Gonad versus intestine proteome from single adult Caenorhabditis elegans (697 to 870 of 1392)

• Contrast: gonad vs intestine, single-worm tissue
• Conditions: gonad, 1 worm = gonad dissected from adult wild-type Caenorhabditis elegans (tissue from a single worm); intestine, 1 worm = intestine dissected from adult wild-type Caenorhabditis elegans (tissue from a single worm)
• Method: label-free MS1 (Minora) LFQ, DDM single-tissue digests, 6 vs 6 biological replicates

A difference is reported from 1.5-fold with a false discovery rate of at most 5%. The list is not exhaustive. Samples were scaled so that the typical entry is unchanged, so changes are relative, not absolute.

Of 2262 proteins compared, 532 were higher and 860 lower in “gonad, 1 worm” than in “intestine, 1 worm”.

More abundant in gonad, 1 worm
{"gene": "CELE_Y54E5A.5", "accession": "Q9XWK2", "protein": "Polysaccharide biosynthesis domain-containing protein", "fold": "5.3x", "consistent replicates": "6/6", "q": 0.02}
{"gene": "rnp-3", "accession": "Q21323", "protein": "RNP (RRM RNA binding domain) containing", "fold": "5.2x", "consistent replicates": "6/6", "q": "2e-05"}
{"gene": "rpac-19", "accession": "P34476", "protein": "Probable DNA-directed RNA polymerases I and III subunit RPAC2", "fold": "5.2x", "consistent replicates": "6/6", "q": "9e-05"}
{"gene": "nucl-1", "accession": "O45181", "protein": "Nucleolin homolog 1", "fold": "5.2x", "consistent replicates": "6/6", "q": "7e-06"}
{"gene": "2O16", "accession": "G5EC67", "protein": "2O16", "fold": "5.1x", "consistent replicates": "6/6", "q": 0.0007}
{"gene": "bub-3", "accession": "Q9XWH0", "protein": "Mitotic checkpoint protein bub-3", "fold": "5.1x", "consistent replicates": "6/6", "q": 0.0003}
{"gene": "mrpl-10", "accession": "Q21083", "protein": "Mitochondrial Ribosomal Protein, Large", "fold": "5.1x", "consistent replicates": "6/6", "q": 0.0006}
{"gene": "mrpl-47", "accession": "Q2L6V2", "protein": "Mitochondrial Ribosomal Protein, Large", "fold": "5.1x", "consistent replicates": "5/5", "q": 0.0002}
{"gene": "map-2", "accession": "H1UBK1", "protein": "Methionine aminopeptidase 2", "fold": "5x", "consistent replicates": "6/6", "q": "3e-05"}
{"gene": "iff-1", "accession": "P34563", "protein": "Eukaryotic translation initiation factor 5A-1", "fold": "4.9x", "consistent replicates": "6/6", "q": 0.0008}
{"gene": "mrps-21", "accession": "Q9GYI2", "protein": "Mitochondrial Ribosomal Protein, Small", "fold": "4.9x", "consistent replicates": "6/6", "q": 0.004}
{"gene": "mrpl-24", "accession": "P91353", "protein": "Large ribosomal subunit protein uL24m", "fold": "4.9x", "consistent replicates": "6/6", "q": 0.002}
{"gene": "mrpl-9", "accession": "Q95X39", "protein": "39S ribosomal protein L9, mitochondrial", "fold": "4.8x", "consistent replicates": "6/6", "q": 0.0002}
{"gene": "got-2.1", "accession": "O01804", "protein": "Aspartate aminotransferase", "fold": "4.8x", "consistent replicates": "6/6", "q": 0.005}
{"gene": "CELE_F53F1.2", "accession": "P91997", "protein": "Aldo_ket_red domain-containing protein", "fold": "4.8x", "consistent replicates": "5/5", "q": 0.01}
{"gene": "CELE_K11H12.8", "accession": "P91373", "protein": "Growth hormone-inducible transmembrane protein", "fold": "4.8x", "consistent replicates": "6/6", "q": 0.01}
{"gene": "CELE_T05H10.1", "accession": "Q22240", "protein": "Ubiquitin carboxyl-terminal hydrolase 47", "fold": "4.7x", "consistent replicates": "4/5", "q": 0.03}
{"gene": "mrps-31", "accession": "Q09261", "protein": "Small ribosomal subunit protein mS31", "fold": "4.7x", "consistent replicates": "6/6", "q": 0.0002}
{"gene": "mrps-5", "accession": "Q93425", "protein": "Small ribosomal subunit protein uS5m", "fold": "4.7x", "consistent replicates": "6/6", "q": 0.0001}
{"gene": "F46H5.3", "accession": "Q10454", "protein": "Probable arginine kinase F46H5.3", "fold": "4.7x", "consistent replicates": "6/6", "q": 0.001}
{"gene": "mrps-15", "accession": "Q9NAP9", "protein": "Small ribosomal subunit protein uS15m", "fold": "4.7x", "consistent replicates": "6/6", "q": 0.0006}
{"gene": "mrps-22", "accession": "Q9U3Q0", "protein": "Mitochondrial Ribosomal Protein, Small", "fold": "4.7x", "consistent replicates": "6/6", "q": 0.0005}
{"gene": "swsn-6", "accession": "Q9N4N4", "protein": "SWI/SNF nucleosome remodeling complex component", "fold": "4.6x", "consistent replicates": "6/6", "q": 0.01}
{"gene": "pinn-1", "accession": "Q9N492", "protein": "Peptidyl-prolyl cis-trans isomerase", "fold": "4.6x", "consistent replicates": "6/6", "q": 0.002}
{"gene": "mrps-23", "accession": "P34748", "protein": "Small ribosomal subunit protein mS23", "fold": "4.6x", "consistent replicates": "6/6", "q": 0.0001}
{"gene": "mrpl-1", "accession": "Q7KPW7", "protein": "Mitochondrial Ribosomal Protein, Large", "fold": "4.6x", "consistent replicates": "6/6", "q": 0.003}
{"gene": "mrps-10", "accession": "Q9XWV5", "protein": "Small ribosomal subunit protein uS10m", "fold": "4.5x", "consistent replicates": "6/6", "q": 0.006}
{"gene": "uaf-2", "accession": "Q9U2U0", "protein": "U2AF splicing factor", "fold": "4.5x", "consistent replicates": "6/6", "q": 0.001}
{"gene": "plp-1", "accession": "Q94230", "protein": "Transcriptional activator plp-1", "fold": "4.5x", "consistent replicates": "6/6", "q": "6e-06"}
{"gene": "akap-1", "accession": "Q09285", "protein": "KH domain-containing protein akap-1", "fold": "4.5x", "consistent replicates": "6/6", "q": "2e-05"}
{"gene": "cyn-12", "accession": "Q18445", "protein": "Peptidyl-prolyl cis-trans isomerase", "fold": "4.4x", "consistent replicates": "6/6", "q": 0.001}
{"gene": "Y39B6A.33", "accession": "Q9NEU5", "protein": "Ribosome biogenesis protein NOP53", "fold": "4.4x", "consistent replicates": "6/6", "q": 0.0002}
{"gene": "CELE_T25G3.3", "accession": "Q22792", "protein": "60S ribosomal export protein NMD3", "fold": "4.4x", "consistent replicates": "6/6", "q": 0.0003}
{"gene": "ubxn-6", "accession": "Q8WTJ4", "protein": "UBX domain-containing protein 6", "fold": "4.4x", "consistent replicates": "6/6", "q": 0.01}
{"gene": "mrps-18C", "accession": "P49404", "protein": "Large ribosomal subunit protein uL3m", "fold": "4.4x", "consistent replicates": "6/6", "q": 0.0004}
{"gene": "lmn-1", "accession": "Q21443", "protein": "Lamin-1", "fold": "4.3x", "consistent replicates": "6/6", "q": "4e-05"}
{"gene": "mrpl-18", "accession": "P34378", "protein": "Large ribosomal subunit protein uL18m", "fold": "4.3x", "consistent replicates": "6/6", "q": 0.01}
{"gene": "rbm-3.2", "accession": "O45713", "protein": "RRM domain-containing protein", "fold": "4.3x", "consistent replicates": "6/6", "q": 0.0003}
{"gene": "mrpl-4", "accession": "O17005", "protein": "Mitochondrial Ribosomal Protein, Large", "fold": "4.3x", "consistent replicates": "6/6", "q": 0.008}
{"gene": "CELE_R02F2.9", "accession": "Q95QC2", "protein": "RF_PROK_I domain-containing protein", "fold": "4.3x", "consistent replicates": "6/6", "q": 0.006}
{"gene": "ddx-17", "accession": "Q9XUW5", "protein": "RNA helicase", "fold": "4.2x", "consistent replicates": "6/6", "q": "9e-06"}
{"gene": "mrpl-53", "accession": "Q7YX52", "protein": "Mitochondrial Ribosomal Protein, Large", "fold": "4.2x", "consistent replicates": "6/6", "q": 0.01}
{"gene": "CELE_Y105C5B.5", "accession": "Q9U315", "protein": "DUF4440 domain-containing protein", "fold": "4.2x", "consistent replicates": "6/6", "q": 0.02}
{"gene": "mrpl-19", "accession": "Q95Y83", "protein": "Large ribosomal subunit protein bL19m", "fold": "4.2x", "consistent replicates": "6/6", "q": 0.0005}
{"gene": "gyf-1", "accession": "Q09237", "protein": "GYF domain-containing protein gyf-1", "fold": "4.2x", "consistent replicates": "6/6", "q": "1e-05"}
{"gene": "cchl-1", "accession": "P53703", "protein": "Probable holocytochrome-c-type synthase", "fold": "4.2x", "consistent replicates": "6/6", "q": 0.006}
{"gene": "csr-1", "accession": "H2KZD5", "protein": "Piwi domain-containing protein", "fold": "4.2x", "consistent replicates": "6/6", "q": "4e-05"}
{"gene": "CELE_T10F2.2", "accession": "Q10050", "protein": "Mitochondrial ornithine transporter 1", "fold": "4.1x", "consistent replicates": "6/6", "q": 0.0004}
{"gene": "lonp-1", "accession": "O44952", "protein": "Lon protease homolog, mitochondrial", "fold": "4.1x", "consistent replicates": "6/6", "q": 0.009}
{"gene": "mek-5", "accession": "Q8MXD9", "protein": "KH domain-containing protein", "fold": "4x", "consistent replicates": "6/6", "q": 0.0002}
{"gene": "trm-2a", "accession": "Q9N5L0", "protein": "tRNA (uracil(54)-C(5))-methyltransferase", "fold": "4x", "consistent replicates": "3/3", "q": 0.02}
{"gene": "CELE_Y73E7A.1", "accession": "Q9GUM1", "protein": "HMG box domain-containing protein", "fold": "4x", "consistent replicates": "6/6", "q": 0.001}
{"gene": "rnp-7", "accession": "Q09584", "protein": "U1 small nuclear ribonucleoprotein 70 kDa", "fold": "4x", "consistent replicates": "5/5", "q": 0.007}
{"gene": "pud-1.2", "accession": "G5EET8", "protein": "PUD1_2 domain-containing protein", "fold": "3.9x", "consistent replicates": "6/6", "q": 0.02}
{"gene": "snr-4", "accession": "Q18786", "protein": "Probable small nuclear ribonucleoprotein Sm D2", "fold": "3.9x", "consistent replicates": "6/6", "q": 0.0004}
{"gene": "C29F7.2", "accession": "O17621", "protein": "CHK domain-containing protein", "fold": "3.9x", "consistent replicates": "5/5", "q": 0.04}
{"gene": "cct-5", "accession": "P47209", "protein": "T-complex protein 1 subunit epsilon", "fold": "3.9x", "consistent replicates": "6/6", "q": "1e-05"}
{"gene": "stl-1", "accession": "H2FLJ1", "protein": "Stomatin-like protein stl-1", "fold": "3.9x", "consistent replicates": "6/6", "q": 0.0007}

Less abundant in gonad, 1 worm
{"gene name": "sdha-1", "accession": "Q09508", "description": "Succinate dehydrogenase [ubiquinone] flavoprotein subunit, mitochondrial", "fold": "8.2x", "consistent replicates": "5/5", "q": 0.0001}
{"gene name": "trap-1", "accession": "Q95XT5", "description": "Translocon-associated protein subunit alpha", "fold": "8.1x", "consistent replicates": "6/6", "q": "7e-07"}
{"gene name": "maph-1.1", "accession": "P91859", "description": "Microtubule-associated protein homolog maph-1.1", "fold": "8.1x", "consistent replicates": "6/6", "q": "5e-06"}
{"gene name": "C11D2.4", "accession": "O45069", "description": "Queuosine salvage protein", "fold": "8x", "consistent replicates": "4/4", "q": 0.0008}
{"gene name": "F09B12.3", "accession": "O62146", "description": "Putative phospholipase B-like 2", "fold": "7.9x", "consistent replicates": "6/6", "q": 0.001}
{"gene name": "lmp-1", "accession": "Q11117", "description": "LAMP family protein lmp-1", "fold": "7.8x", "consistent replicates": "5/5", "q": "8e-06"}
{"gene name": "decr-1.3", "accession": "Q22230", "description": "Probable 2,4-dienoyl-CoA reductase 3 [(3E)-enoyl-CoA-producing]", "fold": "7.7x", "consistent replicates": "4/4", "q": 0.0002}
{"gene name": "apg-1", "accession": "Q8WQB3", "description": "AP-1 complex subunit gamma", "fold": "7.7x", "consistent replicates": "4/4", "q": 0.001}
{"gene name": "CELE_H03A11.2", "accession": "G5EFE3", "description": "NLPC_P60 domain-containing protein", "fold": "7.6x", "consistent replicates": "3/3", "q": 0.0004}
{"gene name": "gcst-1", "accession": "Q22968", "description": "Aminomethyltransferase", "fold": "7.5x", "consistent replicates": "6/6", "q": "5e-06"}
{"gene name": "CELE_T13H5.8", "accession": "Q95QB1", "description": "Cleft lip and palate transmembrane protein 1-like protein", "fold": "7.5x", "consistent replicates": "4/4", "q": 0.003}
{"gene name": "alh-8", "accession": "P52713", "description": "Probable methylmalonate-semialdehyde/malonate-semialdehyde dehydrogenase [acylating], mitochondrial", "fold": "7.5x", "consistent replicates": "6/6", "q": "9e-05"}
{"gene name": "hacl-1", "accession": "Q17474", "description": "2-HydroxyAcyl-CoA Lyase 1", "fold": "7.3x", "consistent replicates": "6/6", "q": 0.003}
{"gene name": "kin-2", "accession": "P30625", "description": "cAMP-dependent protein kinase regulatory subunit", "fold": "7.2x", "consistent replicates": "5/5", "q": 0.0004}
{"gene name": "acs-11", "accession": "Q20264", "description": "Fatty Acid CoA Synthetase family", "fold": "7.2x", "consistent replicates": "5/5", "q": "2e-05"}
{"gene name": "vps-20", "accession": "Q9BL60", "description": "Related to yeast Vacuolar Protein Sorting factor", "fold": "7.1x", "consistent replicates": "5/5", "q": 0.0003}
{"gene name": "sec-61.G", "accession": "Q19967", "description": "Protein transport protein Sec61 subunit gamma", "fold": "7x", "consistent replicates": "6/6", "q": "1e-06"}
{"gene name": "sec-61.a", "accession": "O18239", "description": "Plug_translocon domain-containing protein", "fold": "7x", "consistent replicates": "6/6", "q": "1e-06"}
{"gene name": "gsto-1", "accession": "P34345", "description": "Glutathione transferase omega-1", "fold": "6.9x", "consistent replicates": "3/3", "q": 0.01}
{"gene name": "ckb-2", "accession": "P46559", "description": "Choline kinase B2", "fold": "6.9x", "consistent replicates": "3/3", "q": 0.01}
{"gene name": "trap-4", "accession": "Q9U238", "description": "Translocon-associated protein subunit delta", "fold": "6.8x", "consistent replicates": "6/6", "q": "1e-06"}
{"gene name": "egl-4", "accession": "O76360", "description": "cGMP-dependent protein kinase egl-4", "fold": "6.8x", "consistent replicates": "6/6", "q": 0.0009}
{"gene name": "CELE_T14G8.3", "accession": "Q22515", "description": "Hypoxia up-regulated protein 1", "fold": "6.7x", "consistent replicates": "5/5", "q": 0.0001}
{"gene name": "gst-36", "accession": "Q09607", "description": "Probable glutathione S-transferase gst-36", "fold": "6.5x", "consistent replicates": "6/6", "q": 0.002}
{"gene name": "paqr-1", "accession": "Q94177", "description": "Progestin and adipoQ receptor-like protein 1", "fold": "6.5x", "consistent replicates": "2/2", "q": 0.003}
{"gene name": "fce-1", "accession": "Q9XVE5", "description": "CAAX prenyl protease 1 homolog", "fold": "6.4x", "consistent replicates": "5/5", "q": "2e-05"}
{"gene name": "lpin-1", "accession": "Q9XXT5", "description": "LNS2 domain-containing protein", "fold": "6.4x", "consistent replicates": "3/3", "q": 0.002}
{"gene name": "C17C3.1", "accession": "Q9BIA9", "description": "Acyl-coenzyme A thioesterase 8", "fold": "6.3x", "consistent replicates": "3/3", "q": 0.005}
{"gene name": "CELE_F57C2.5", "accession": "O62265", "description": "Adipocyte plasma membrane-associated protein", "fold": "6.3x", "consistent replicates": "5/5", "q": "2e-05"}
{"gene name": "C05C10.3", "accession": "Q09450", "description": "Probable succinyl-CoA:3-ketoacid coenzyme A transferase, mitochondrial", "fold": "6.3x", "consistent replicates": "5/5", "q": 0.0001}
{"gene name": "hach-1", "accession": "Q19278", "description": "3-hydroxyisobutyryl-CoA hydrolase, mitochondrial", "fold": "6.3x", "consistent replicates": "6/6", "q": 0.0001}
{"gene name": "lmtr-3", "accession": "Q8WQG5", "description": "Late endosomal/lysosomal adaptor, Mapk (MAPK) and mToR (MTOR) activator homolog", "fold": "6.2x", "consistent replicates": "2/2", "q": 0.0009}
{"gene name": "grd-3", "accession": "Q9TYW7", "description": "Ground-like domain-containing protein", "fold": "6.1x", "consistent replicates": "3/3", "q": 0.03}
{"gene name": "trap-3", "accession": "Q95XS1", "description": "Translocon-associated protein subunit gamma", "fold": "6.1x", "consistent replicates": "6/6", "q": "2e-06"}
{"gene name": "snap-29", "accession": "P83351", "description": "Soluble NSF attachment protein 29", "fold": "6.1x", "consistent replicates": "2/2", "q": 0.001}
{"gene name": "vha-20", "accession": "Q9XTY9", "description": "Vacuolar H ATPase", "fold": "6x", "consistent replicates": "5/5", "q": 0.0001}
{"gene name": "imp-2", "accession": "P49049", "description": "Intramembrane protease 2", "fold": "6x", "consistent replicates": "6/6", "q": 0.0007}
{"gene name": "agxt-1", "accession": "Q94055", "description": "Alanine--glyoxylate aminotransferase", "fold": "6x", "consistent replicates": "4/4", "q": 0.004}
{"gene name": "grd-5", "accession": "O16462", "description": "Ground-like domain-containing protein", "fold": "5.9x", "consistent replicates": "6/6", "q": 0.004}
{"gene name": "skr-3", "accession": "G5EE67", "description": "Skp1-related protein", "fold": "5.8x", "consistent replicates": "5/5", "q": 0.0004}
{"gene name": "CELE_ZK1307.8", "accession": "G5EC87", "description": "Glucosidase 2 subunit beta", "fold": "5.8x", "consistent replicates": "5/5", "q": 0.0002}
{"gene name": "cpr-1", "accession": "P25807", "description": "Gut-specific cysteine proteinase", "fold": "5.8x", "consistent replicates": "5/5", "q": 0.0001}
{"gene name": "apb-1", "accession": "Q9N4F3", "description": "AP complex subunit beta", "fold": "5.8x", "consistent replicates": "6/6", "q": 0.002}
{"gene name": "CELE_F10C1.9", "accession": "A0A078BPH9", "description": "Lamin", "fold": "5.8x", "consistent replicates": "2/2", "q": 0.01}
{"gene name": "ftn-2", "accession": "Q9TYS3", "description": "Ferritin", "fold": "5.8x", "consistent replicates": "2/2", "q": 0.02}
{"gene name": "acox-1.5", "accession": "P34355", "description": "Probable acyl-coenzyme A oxidase acox-1.5", "fold": "5.8x", "consistent replicates": "4/4", "q": 0.02}
{"gene name": "pho-14", "accession": "O17373", "description": "Intestinal acid PHOsphatase", "fold": "5.7x", "consistent replicates": "3/3", "q": 0.001}
{"gene name": "rab-18", "accession": "Q8MXS1", "description": "Ras-related protein Rab-18", "fold": "5.7x", "consistent replicates": "2/2", "q": 0.003}
{"gene name": "cpz-1", "accession": "G5EGP8", "description": "Cathepsin Z-1", "fold": "5.7x", "consistent replicates": "6/6", "q": 0.0006}
{"gene name": "acdh-12", "accession": "Q19057", "description": "Acyl CoA DeHydrogenase", "fold": "5.7x", "consistent replicates": "6/6", "q": 0.0004}
{"gene name": "hadb-1", "accession": "P34255", "description": "Probable 3-ketoacyl-CoA thiolase", "fold": "5.6x", "consistent replicates": "6/6", "q": "2e-06"}
{"gene name": "erm-1", "accession": "G5EBK3", "description": "Moesin/ezrin/radixin homolog 1", "fold": "5.5x", "consistent replicates": "6/6", "q": "2e-06"}
{"gene name": "ctsa-1.1", "accession": "P52717", "description": "Serine carboxypeptidase ctsa-1.1", "fold": "5.4x", "consistent replicates": "6/6", "q": "3e-06"}
{"gene name": "dnj-29", "accession": "Q9U1V9", "description": "J domain-containing protein", "fold": "5.4x", "consistent replicates": "6/6", "q": 0.001}
{"gene name": "pyc-1", "accession": "O17732", "description": "Pyruvate carboxylase 1", "fold": "5.4x", "consistent replicates": "6/6", "q": "5e-06"}
{"gene name": "calu-1", "accession": "G5EBH7", "description": "CALUmenin (Calcium-binding protein) homolog", "fold": "5.4x", "consistent replicates": "6/6", "q": 0.0001}
{"gene name": "homt-1", "accession": "Q9N4D9", "description": "Alpha N-terminal protein methyltransferase 1", "fold": "5.4x", "consistent replicates": "3/3", "q": 0.02}
{"gene name": "CELE_F23C8.5", "accession": "Q9TXI4", "description": "Electron transfer flavoprotein subunit beta", "fold": "5.4x", "consistent replicates": "6/6", "q": "2e-05"}

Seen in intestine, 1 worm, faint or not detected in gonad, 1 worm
{"gene": "spin-1", "protein id": "O01927", "description": "MFS domain-containing protein", "replicates detected": "5/6"}
{"gene": "hxk-2", "protein id": "Q9XU15", "description": "Phosphotransferase", "replicates detected": "6/6"}
{"gene": "golg-4", "protein id": "A0A3P6PCP8", "description": "GRIP domain-containing protein", "replicates detected": "6/6"}
{"gene": "CELE_F35E12.6", "protein id": "O02358", "description": "CUB_2 domain-containing protein", "replicates detected": "5/6"}
{"gene": "atgp-1", "protein id": "Q9XVU3", "description": "alpha-glucosidase", "replicates detected": "5/6"}
{"gene": "inx-17", "protein id": "O61788", "description": "Innexin-17", "replicates detected": "6/6"}
{"gene": "fut-8", "protein id": "G5EFE7", "description": "Alpha-(1,6)-fucosyltransferase", "replicates detected": "5/6"}
{"gene": "fmo-1", "protein id": "G5EDP6", "description": "Flavin-containing monooxygenase", "replicates detected": "6/6"}
{"gene": "acp-5", "protein id": "Q19390", "description": "ACid Phosphatase family", "replicates detected": "5/6"}
{"gene": "ceeh-2", "protein id": "G5EDL5", "description": "Epoxide hydrolase 2", "replicates detected": "6/6"}
{"gene": "glo-1", "protein id": "G5EBF0", "description": "Ras-related protein Rab", "replicates detected": "6/6"}
{"gene": "cest-9.1", "protein id": "Q93254", "description": "COesterase domain-containing protein", "replicates detected": "6/6"}
{"gene": "CELE_F26A3.1", "protein id": "Q93595", "description": "Lipid droplet-associated hydrolase", "replicates detected": "6/6"}
{"gene": "casc-3", "protein id": "G5EDE4", "description": "Protein CASC3", "replicates detected": "6/6"}
{"gene": "dct-17", "protein id": "O02360", "description": "CUB_2 domain-containing protein", "replicates detected": "5/6"}
{"gene": "amph-1", "protein id": "Q21004", "description": "AMPHiphysin homolog", "replicates detected": "5/6"}
{"gene": "CELE_Y105E8A.2", "protein id": "Q9NF22", "description": "MRH domain-containing protein", "replicates detected": "5/6"}
{"gene": "ajm-1", "protein id": "A0A1C3NSL9", "description": "Apical junction molecule ajm-1", "replicates detected": "5/6"}
{"gene": "lact-4", "protein id": "Q21523", "description": "Beta-lactamase domain-containing protein", "replicates detected": "6/6"}
{"gene": "CELE_F09E5.11", "protein id": "Q19259", "description": "Transmembrane protein 199", "replicates detected": "6/6"}
{"gene": "cest-17", "protein id": "Q21266", "description": "Carboxylic ester hydrolase", "replicates detected": "5/6"}
{"gene": "lin-10", "protein id": "O17583", "description": "Protein lin-10", "replicates detected": "6/6"}
{"gene": "mtp-18", "protein id": "Q8T3C8", "description": "Mitochondrial fission process protein 1", "replicates detected": "6/6"}
{"gene": "lact-2", "protein id": "Q09621", "description": "Beta-lactamase domain-containing protein 2", "replicates detected": "5/6"}
{"gene": "mboa-2", "protein id": "Q9NCE1", "description": "O-acyltransferase", "replicates detected": "5/6"}
{"gene": "stim-1", "protein id": "G5EF60", "description": "Stromal interaction molecule 1", "replicates detected": "5/6"}
{"gene": "cln-3.1", "protein id": "G5EBM4", "description": "Battenin", "replicates detected": "5/6"}
{"gene": "hrg-4", "protein id": "Q20106", "description": "Heme transporter hrg-4", "replicates detected": "5/6"}
{"gene": "ugt-5", "protein id": "Q23336", "description": "UDP-glucuronosyltransferase", "replicates detected": "5/6"}
{"gene": "CELE_K11H12.3", "protein id": "P91370", "description": "Hyphal_reg_CWP domain-containing protein", "replicates detected": "6/6"}
{"gene": "lact-9", "protein id": "O62481", "description": "Beta-lactamase domain-containing protein", "replicates detected": "6/6"}
{"gene": "cgt-3", "protein id": "Q21054", "description": "Ceramide glucosyltransferase 3", "replicates detected": "5/6"}
{"gene": "tmem-208", "protein id": "Q21737", "description": "Transmembrane protein 208", "replicates detected": "5/6"}
{"gene": "CELE_T05E7.1", "protein id": "O01862", "description": "BAAT_C domain-containing protein", "replicates detected": "5/6"}
{"gene": "laat-1", "protein id": "Q95XZ6", "description": "Lysosomal amino acid transporter 1", "replicates detected": "6/6"}
{"gene": "acl-5", "protein id": "Q21812", "description": "PlsC domain-containing protein", "replicates detected": "6/6"}
{"gene": "CELE_Y43C5A.2", "protein id": "Q9XXE9", "description": "Fibrinogen C-terminal domain-containing protein", "replicates detected": "5/6"}
{"gene": "his-24", "protein id": "P10771", "description": "Histone 24", "replicates detected": "6/6"}
{"gene": "C47B2.9", "protein id": "Q9U3L4", "description": "S4 domain-containing protein", "replicates detected": "5/6"}
{"gene": "CELE_K12H6.6", "protein id": "Q9N5G9", "description": "TLC domain-containing protein", "replicates detected": "6/6"}
{"gene": "C49A9.6", "protein id": "O44150", "description": "MATH (Meprin-associated Traf homology) domain containing", "replicates detected": "5/6"}
{"gene": "Y48A6B.9", "protein id": "Q9XXC8", "description": "Enoyl-[acyl-carrier-protein] reductase, mitochondrial", "replicates detected": "5/6"}
{"gene": "stdh-1", "protein id": "Q17703", "description": "Putative steroid dehydrogenase 1", "replicates detected": "5/6"}
{"gene": "puf-9", "protein id": "Q23191", "description": "PUM-HD domain-containing protein", "replicates detected": "5/6"}
{"gene": "CELE_R07B7.10", "protein id": "Q21800", "description": "SLC (SoLute Carrier) homolog", "replicates detected": "5/6"}
{"gene": "cyp-25a1", "protein id": "Q27477", "description": "CYtochrome P450 family", "replicates detected": "6/6"}
{"gene": "CELE_F53C11.1", "protein id": "Q93765", "description": "CUB_2 domain-containing protein", "replicates detected": "6/6"}
{"gene": "best-7", "protein id": "Q18303", "description": "Bestrophin homolog", "replicates detected": "5/6"}
{"gene": "CELE_F22B8.7", "protein id": "O45394", "description": "MOSC domain-containing protein", "replicates detected": "5/6"}
{"gene": "rsd-3", "protein id": "Q18453", "description": "ENTH domain-containing protein", "replicates detected": "5/6"}
{"gene": "C52B9.4", "protein id": "Q22938", "description": "GOST seven transmembrane domain-containing protein", "replicates detected": "5/6"}
{"gene": "pes-7", "protein id": "O17772", "description": "Patterned Expression Site", "replicates detected": "6/6"}
{"gene": "CELE_F32H5.1", "protein id": "P91991", "description": "Pept_C1 domain-containing protein", "replicates detected": "6/6"}
{"gene": "CELE_F17C11.12", "protein id": "G5EC34", "description": "MFS domain-containing protein", "replicates detected": "6/6"}
{"gene": "C14A4.6", "protein id": "Q17953", "description": "MARVEL domain-containing protein", "replicates detected": "6/6"}
{"gene": "pkc-2", "protein id": "P90980", "description": "Protein kinase C-like 2", "replicates detected": "5/6"}
{"gene": "CELE_ZK896.5", "protein id": "Q9XUA8", "description": "CUB_2 domain-containing protein", "replicates detected": "5/6"}
{"gene": "wwp-1", "protein id": "Q9N2Z7", "description": "E3 ubiquitin-protein ligase wwp-1", "replicates detected": "6/6"}